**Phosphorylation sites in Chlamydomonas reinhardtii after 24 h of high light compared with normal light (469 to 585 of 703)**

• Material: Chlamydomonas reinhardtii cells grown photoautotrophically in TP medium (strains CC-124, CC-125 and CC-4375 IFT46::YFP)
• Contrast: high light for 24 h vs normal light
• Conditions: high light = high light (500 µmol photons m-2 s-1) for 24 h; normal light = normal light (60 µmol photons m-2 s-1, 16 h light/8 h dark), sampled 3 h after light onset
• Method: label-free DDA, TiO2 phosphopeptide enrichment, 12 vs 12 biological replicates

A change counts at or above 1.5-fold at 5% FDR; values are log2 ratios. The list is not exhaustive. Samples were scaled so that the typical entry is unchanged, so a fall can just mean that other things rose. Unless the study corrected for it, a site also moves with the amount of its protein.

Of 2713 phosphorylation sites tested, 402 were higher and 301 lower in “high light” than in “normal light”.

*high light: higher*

| Gene | Site | Protein name | Log2 fold change | Same direction in |
| --- | --- | --- | --- | --- |
| CHLRE_04g231418v5 | S127 | //unknown protein// | +1.4 | 8/9 |
| rpoB1 | S64 | DNA-directed RNA polymerase subunit beta N-terminal section | +1.4 | 11/12 |
| CHLRE_10g455500v5 | S359 | Global Transcription factor___(1 of 2) PF00439//PF17035 - Bromodomain (Bromodomain) // Bromodomain extra-terminal - transcription regulation (BET) | +1.4 | 12/12 |
| CHLRE_10g446000v5 | T273 | (1 of 3) PF10358 - N-terminal C2 in EEIG1 and EHBP1 proteins (NT-C2) | +1.4 | 12/12 |
| CHLRE_17g738850v5 | S510 | //unknown protein// | +1.4 | 6/6 |
| CHLRE_06g263250v5 | S3325 | //unknown protein// | +1.4 | 11/12 |
| PRPS10 | S48 | Chloroplast Ribosomal Protein S1___(1 of 1) K02946 - small subunit ribosomal protein S10 (RP-S10, MRPS10, rpsJ) | +1.4 | 12/12 |
| EIF3F | S10 | Eukaryotic translation initiation factor 3, subunit F___(1 of 1) K03249 - translation initiation factor 3 subunit F (EIF3F) | +1.4 | 8/10 |
| MLT1 | S640 | Multi-eye protein 1___(1 of 546) 2.7.11.1 - Non-specific serine/threonine protein kinase / Threonine-specific protein kinase | +1.4 | 6/6 |
| LAL3 | S670 | La-domain RNA-binding protein___(1 of 1) K18757 - la-related protein 1 (LARP1) | +1.4 | 10/12 |
| CHLRE_12g492200v5 | S1459 | (1 of 1) PTHR12628 - POLYCOMB-LIKE TRANSCRIPTION FACTOR | +1.3 | 9/9 |
| PYK2 | S463 | Pyruvate kinase___(1 of 3) PTHR11817:SF4 - PYRUVATE KINASE | +1.3 | 10/11 |
| CCM1 | S9 | Regulator of CO2-responsive genes | +1.3 | 12/12 |
| CHLRE_17g716050v5 | T773 | (1 of 1) PTHR20953:SF2 - PROTEIN SEEDLING PLASTID DEVELOPMENT 1 | +1.3 | 9/9 |
| PSAH | S50 | Photosystem I reaction center subunit VI, chloroplastic | +1.3 | 12/12 |
| XRN1 | S1298 | 5' to 3' exoribonuclease___(1 of 1) K12618 - 5'-3' exoribonuclease 1 (XRN1, SEP1, KEM1) | +1.3 | 5/5 |
| STD1 | S532 | Dual-Specificity Tyrosine-Regulated Protein Kinase involved in starch degradation___(1 of 2) PTHR24058:SF23 - SERINE/THREONINE KINASE-RELATED | +1.3 | 11/11 |
| CHLRE_12g499750v5 | S717 | (1 of 90) PF00076 - RNA recognition motif. (a.k.a. RRM, RBD, or RNP domain) (RRM_1) | +1.3 | 11/12 |
| CHLRE_10g422050v5 | S257 | (1 of 1) PTHR22763:SF3 - E3 UBIQUITIN-PROTEIN LIGASE RNF115 | +1.3 | 8/11 |
| CHLRE_06g300850v5 | S530 | (1 of 2) PTHR22715:SF0 - TRANSFORMING GROWTH FACTOR BETA REGULATOR 1 | +1.3 | 10/12 |
| EIF4G1 | S25 | Eukaryotic translation initiation factor 4, gamma subunit___(1 of 2) K03260 - translation initiation factor 4G (EIF4G) | +1.3 | 11/11 |
| DHC13 | S3670 | Outer Arm Dynein Heavy Chain alpha___(1 of 2) PTHR10676//PTHR10676:SF36 - DYNEIN HEAVY CHAIN FAMILY PROTEIN // SUBFAMILY NOT NAMED | +1.3 | 10/11 |
| CHLRE_12g540650v5 | S1302 | (1 of 6) PF00005//PF01061//PF08370 - ABC transporter (ABC_tran) // ABC-2 type transporter (ABC2_membrane) // Plant PDR ABC transporter associated (PDR_assoc) | +1.3 | 12/12 |
| RAN1 | T8 | Ran-like small GTPase___(1 of 1) K07936 - GTP-binding nuclear protein Ran (RAN) | +1.3 | 10/12 |
| ECT1 | S229 | CDP-Ethanolamine synthase___(1 of 1) 2.7.7.14 - Ethanolamine-phosphate cytidylyltransferase / Phosphorylethanolamine transferase | +1.3 | 10/11 |
| CHLRE_07g325738v5 | S1660 | (1 of 19) PTHR31251:SF1 - SQUAMOSA PROMOTER-BINDING-LIKE PROTEIN 10-RELATED | +1.3 | 11/12 |
| ROC7 | S1015 | Rythm Of Chloroplast 7___(1 of 1) PF09758 - Uncharacterised conserved protein (FPL) | +1.3 | 7/8 |
| CHLRE_01g018650v5 | S70 | (1 of 2) PTHR14955 - RETINOIC ACID INDUCED 1/TRANSCRIPTION FACTOR 20 | +1.3 | 7/7 |
| APC2b | S900 | Anaphase promoting complex subunit 2___(1 of 1) K03349 - anaphase-promoting complex subunit 2 (APC2) | +1.3 | 7/7 |
| CHLRE_03g184450v5 | S556 | (1 of 19) K08850 - aurora kinase, other | +1.3 | 11/12 |
| COP10 | S1581 | //unknown protein// | +1.2 | 7/7 |
| CHLRE_17g709400v5 | S1130 | (1 of 2) PTHR12894 - CNH DOMAIN CONTAINING | +1.2 | 10/10 |
| CHLRE_03g204950v5 | S579 | SAP domain-containing protein | +1.2 | 12/12 |
| CHLRE_02g095082v5 | S81 | (1 of 4) PTHR11875 - TESTIS-SPECIFIC Y-ENCODED PROTEIN | +1.2 | 11/11 |
| CHLRE_11g477950v5 | S676 | (1 of 4) PTHR16222//PTHR16222:SF17 - ADP-RIBOSYLGLYCOHYDROLASE // SUBFAMILY NOT NAMED | +1.2 | 9/10 |
| CHLRE_16g683707v5 | S296 | //unknown protein// | +1.2 | 9/10 |
| CHLRE_12g561500v5 | S53 | //unknown protein// | +1.2 | 10/12 |
| CCT11 | S14 | Putative T-complex protein 1 component___(1 of 1) 2.7.1.150 - 1-phosphatidylinositol-3-phosphate 5-kinase / Type III PIP kinase | +1.2 | 10/12 |
| CHLRE_01g009300v5 | S127 | (1 of 1) PTHR11200//PTHR11200:SF119 - INOSITOL 5-PHOSPHATASE // PHOSPHOINOSITIDE PHOSPHATASE SAC9-RELATED | +1.2 | 8/9 |
| CHLRE_09g400812v5 | S458 | (1 of 2) PF12325 - TATA element modulatory factor 1 TATA binding (TMF_TATA_bd) | +1.2 | 9/10 |
| CHLRE_12g527050v5 | S317 | (1 of 7) PTHR23324 - SEC14 RELATED PROTEIN | +1.2 | 12/12 |
| MYO1 | S1356 | Myosin heavy chain, class XI___(1 of 1) PTHR13140//PTHR13140:SF304 - MYOSIN // MYOSIN IA HEAVY CHAIN-RELATED | +1.2 | 12/12 |
| CHLRE_09g389300v5 | S676 | (1 of 2) PTHR24365:SF315 - DYNEIN ASSEMBLY FACTOR 1, AXONEMAL | +1.2 | 9/9 |
| CHLRE_16g668150v5 | S408 | //unknown protein// | +1.2 | 12/12 |
| CHLRE_07g335150v5 | S628 | (1 of 24) PF03110 - SBP domain (SBP) | +1.2 | 11/12 |
| CHLRE_02g093975v5 | S1692 | (1 of 1) PTHR23139:SF9 - SPLICING FACTOR U2AF 65 KDA SUBUNIT | +1.2 | 11/12 |
| CHLRE_07g313250v5 | S333 | (1 of 13) 3.6.3.25 - Sulfate-transporting ATPase | +1.2 | 11/12 |
| UBQ4 | S606 | Bi-ubiquitin___(1 of 2) K09313 - homeobox protein cut-like (CUTL) | +1.2 | 11/12 |
| CHLRE_01g044600v5 | S482 | (1 of 2) PF17047 - Synaptotagmin-like mitochondrial-lipid-binding domain (SMP_LBD) | +1.2 | 6/6 |
| CLV2 | S867 | Voltage-gated chloride channel___(1 of 1) PTHR11689//PTHR11689:SF94 - CHLORIDE CHANNEL // SUBFAMILY NOT NAMED | +1.2 | 11/12 |
| CHLRE_13g579566v5 | S362 | (1 of 11) 2.4.1.21 - Starch synthase / Starch (bacterial glycogen) synthase | +1.2 | 12/12 |
| CHLRE_16g672200v5 | T3988 | (1 of 1) PTHR13958 - CENTROSOME-ASSOCIATED PROTEIN 350 | +1.2 | 9/9 |
| KIN7-1 | S879 | Kinesin motor protein___(1 of 1) PTHR24115//PTHR24115:SF70 - FAMILY NOT NAMED // KINESIN-RELATED PROTEIN 11 | +1.2 | 6/6 |
| CYG38 | S905 | Adenylate/guanylate cyclase___(1 of 5) K12319 - guanylate cyclase soluble subunit beta (GUCY1B) | +1.2 | 9/9 |
| CHLRE_17g730650v5 | S1436 | VASt domain-containing protein | +1.1 | 11/12 |
| IFT46 | S62 | Intraflagellar transport protein 46 | +1.1 | 7/8 |
| Cre12.g551250.t1.2 | S835 | (1 of 18) K08824 - cyclin-dependent kinase-like | +1.1 | 10/10 |
| ZIP7 | S468 | Zinc/iron transporter___(1 of 1) PTHR11040//PTHR11040:SF68 - ZINC/IRON TRANSPORTER // SUBFAMILY NOT NAMED | +1.1 | 9/9 |
| CHLRE_13g589450v5 | S769 | (1 of 3) PTHR10338:SF110 - VON WILLEBRAND FACTOR A DOMAIN-CONTAINING PROTEIN 5A | +1.1 | 8/8 |

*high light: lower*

| Gene | Residue | Protein | Log2 fold change | Same direction in |
| --- | --- | --- | --- | --- |
| CHLRE_17g727600v5 | S1887 | (1 of 1) PF16909 - Vacuolar-sorting-associated 13 protein C-terminal (VPS13_C) | -0.9 | 7/8 |
| CHLRE_08g358546v5 | S211 | //unknown protein// | -0.9 | 7/7 |
| CHLRE_03g194350v5 | S474 | //unknown protein// | -0.9 | 12/12 |
| FAP157 | S396 | Flagellar Associated Protein 157 | -0.9 | 11/12 |
| CHLRE_16g649350v5 | S377 | //unknown protein// | -0.9 | 12/12 |
| CHLRE_09g394399v5 | S159 | (1 of 1) K14767 - U3 small nucleolar RNA-associated protein 3 (UTP3, SAS10) | -0.9 | 12/12 |
| PRX2 | S190 | 2-cys Peroxiredoxin___(1 of 3) K03386 - peroxiredoxin (alkyl hydroperoxide reductase subunit C) | -0.9 | 10/10 |
| MRPL23 | S104 | Mitochondrial ribosomal protein L23___(1 of 1) K02892 - large subunit ribosomal protein L23 (RP-L23, MRPL23, rplW) | -0.9 | 11/12 |
| CHLRE_05g232950v5 | S134 | (1 of 1) K13110 - microfibrillar-associated protein 1 (MFAP1) | -0.9 | 7/8 |
| CHLRE_01g019600v5 | S179 | //unknown protein// | -0.9 | 12/12 |
| CHLRE_07g351300v5 | S438 | (1 of 2) PTHR11451//PTHR11451:SF41 - TRNA SYNTHETASE-RELATED // GLUTAMATE--TRNA LIGASE, MITOCHONDRIAL-RELATED | -0.9 | 11/12 |
| CHLRE_12g544050v5 | S474 | (1 of 2) KOG0145 - RNA-binding protein ELAV/HU (RRM superfamily) | -0.9 | 9/10 |
| TIC62 | T70 | possible chloroplast protein translocon component Tic62___(1 of 2) PTHR14194:SF71 - PRESTALK A DIFFERENTIATION PROTEIN A | -0.9 | 11/12 |
| FAP160 | S1528 | Diphosphoinositol Pentakisphosphate Kinase___(1 of 2) 2.7.4.24 - Diphosphoinositol-pentakisphosphate kinase / PP-IP(5) kinase | -0.9 | 11/11 |
| CHLRE_12g485900v5 | S356 | //unknown protein// | -0.9 | 10/10 |
| CHLRE_01g034500v5 | S3699 | //unknown protein// | -0.8 | 5/5 |
| CHLRE_06g294700v5 | S3135 | (1 of 1) KOG1003//KOG2685 - Actin filament-coating protein tropomyosin // Cystoskeletal protein Tektin | -0.8 | 10/11 |
| CHLRE_08g382800v5 | S645 | (1 of 1) PF00036//PF07714//PF13499 - EF hand (EF-hand_1) // Protein tyrosine kinase (Pkinase_Tyr) // EF-hand domain pair (EF-hand_7) | -0.8 | 10/12 |
| SMT1 | S80 | Sterol-C24-methyltransferase___(1 of 1) 2.1.1.143 - 24-methylenesterol C-methyltransferase / SMT(2) | -0.8 | 11/12 |
| CHLRE_12g496950v5 | T1180 | (1 of 1) 3.4.13.5 - Xaa-methyl-His dipeptidase / X-methyl-His dipeptidase | -0.8 | 10/10 |
| CHLRE_01g004400v5 | S59 | Expressed protein of unknown function | -0.8 | 12/12 |
| FAP180 | T964 | Flagellar Associated Protein 180___(1 of 2) K00942 - guanylate kinase (E2.7.4.8, gmk) | -0.8 | 11/12 |
| NOM1 | S328 | nucleolar MIF4G and MA3 domains-containing protein___(1 of 1) K17583 - nucleolar MIF4G domain-containing protein 1 (NOM1) | -0.8 | 12/12 |
| CHLRE_16g672750v5 | S2 | (1 of 2) K14944 - RNA-binding protein Nova (NOVA) | -0.8 | 12/12 |
| EIF2A | S311 | Eukaryotic translation initiation factor 2 subunit 1, eIF2-alpha subunit___(1 of 1) K03237 - translation initiation factor 2 subunit 1 (EIF2S1) | -0.8 | 9/9 |
| CHLRE_16g670300v5 | T18 | Nuclear pre-mRNA splicing factor and U1 snRNP Component___(1 of 1) K13217 - pre-mRNA-processing factor 39 (PRPF39, PRP39) | -0.8 | 11/12 |
| CHLRE_12g506050v5 | S709 | (1 of 1) K14408 - cleavage stimulation factor subunit 3 (CSTF3, RNA14) | -0.8 | 12/12 |
| CHLRE_16g658075v5 | S7 | (1 of 2) K01515 - ADP-ribose pyrophosphatase (nudF) | -0.8 | 10/10 |
| CHLRE_02g095071v5 | S832 | (1 of 2) K01148 - poly(A)-specific ribonuclease (PARN) | -0.8 | 10/11 |
| DNJ16 | S337 | DnaJ-like protein___(1 of 1) PF00013//PF00226 - KH domain (KH_1) // DnaJ domain (DnaJ) | -0.8 | 11/12 |
| CHLRE_08g375084v5 | S387 | (1 of 1) K12822 - RNA-binding protein 25 (RBM25, S164) | -0.8 | 11/12 |
| SSA14 | S81 | Kynurenine 3-monooxygenase___(1 of 5) 1.14.13.9 - Kynurenine 3-monooxygenase / Kynurenine 3-hydroxylase | -0.8 | 12/12 |
| IFT54 | S243 | Intraflagellar Transport Protein 54___(1 of 1) PTHR31363:SF0 - TRAF3-INTERACTING PROTEIN 1 | -0.8 | 12/12 |
| PTOX1 | S96 | Plastid terminal oxidase___(1 of 2) K17893 - ubiquinol oxidase (AOX1, AOX2) | -0.8 | 12/12 |
| CHLRE_01g021650v5 | T107 | //unknown protein// | -0.8 | 12/12 |
| AGD1 | S382 | Arogenate/prephenate dehydrogenase___(1 of 1) 1.3.1.78 | -0.8 | 7/7 |
| TIC62 | T72 | possible chloroplast protein translocon component Tic62___(1 of 2) PTHR14194:SF71 - PRESTALK A DIFFERENTIATION PROTEIN A | -0.7 | 9/12 |
| CHLRE_04g226250v5 | S312 | //unknown protein// | -0.7 | 12/12 |
| CHLRE_02g084650v5 | S809 | Importin N-terminal domain-containing protein | -0.7 | 7/9 |
| PETO | S164 | Cytochrome b6-f complex subunit petO, chloroplastic | -0.7 | 11/12 |
| CHLRE_02g095071v5 | S830 | (1 of 2) K01148 - poly(A)-specific ribonuclease (PARN) | -0.7 | 10/10 |
| KLP1 | S457 | Kinesin motor protein___(1 of 3) K10397 - kinesin family member 6/9 (KIF6_9) | -0.7 | 12/12 |
| CHLRE_01g034150v5 | S1198 | (1 of 2) PTHR10110//PTHR10110:SF86 - SODIUM/HYDROGEN EXCHANGER // SODIUM/HYDROGEN EXCHANGER 7-RELATED | -0.7 | 8/9 |
| CHLRE_03g163200v5 | S644 | (1 of 1) K15683 - NF-X1-type zinc finger protein NFXL1 (NFXL1, OZFP) | -0.7 | 12/12 |
| IFT57 | S464 | Intraflagellar transport protein 57 | -0.7 | 12/12 |
| CHLRE_09g394550v5 | S11 | ribose-phosphate diphosphokinase | -0.7 | 12/12 |
| PFK1 | S81 | Phosphofructokinase___(1 of 3) K00850 - 6-phosphofructokinase 1 (pfkA, PFK) | -0.7 | 11/12 |
| AGO3 | S1012 | Argonaute-like protein___(1 of 2) K11593 - eukaryotic translation initiation factor 2C (ELF2C, AGO) | -0.7 | 11/12 |
| PRPS21 | S144 | Chloroplast ribosomal protein S21 | -0.7 | 11/12 |
| CHLRE_05g238364v5 | S101 | //unknown protein// | -0.7 | 11/11 |
| CYA1 | S2603 | Nucleotidyl cyclase___(1 of 1) PTHR16305 - TESTICULAR SOLUBLE ADENYLYL CYCLASE | -0.7 | 12/12 |
| CHLRE_16g695450v5 | S23 | RRM domain-containing protein | -0.6 | 12/12 |
| PETE | T115 | Plastocyanin, chloroplastic | -0.6 | 9/9 |
| CHLRE_06g263250v5 | S3664 | //unknown protein// | -0.6 | 10/12 |
| CHLRE_02g112600v5 | S332 | (1 of 3) PTHR13780//PTHR13780:SF49 - AMP-ACTIVATED PROTEIN KINASE, GAMMA REGULATORY SUBUNIT // SUBFAMILY NOT NAMED | -0.6 | 12/12 |
| CHLRE_01g030250v5 | S181 | (1 of 1) 3.1.3.57 - Inositol-1,4-bisphosphate 1-phosphatase / Inositol polyphosphate 1-phosphatase | -0.6 | 8/8 |
| CPN2 | S275 | Tubulin folding cofactor B___(1 of 1) K17262 - tubulin-folding cofactor B (TBCB, CKAP1, ALF1) | -0.6 | 8/9 |
| CHLRE_10g430350v5 | S273 | //unknown protein// | -0.6 | 11/12 |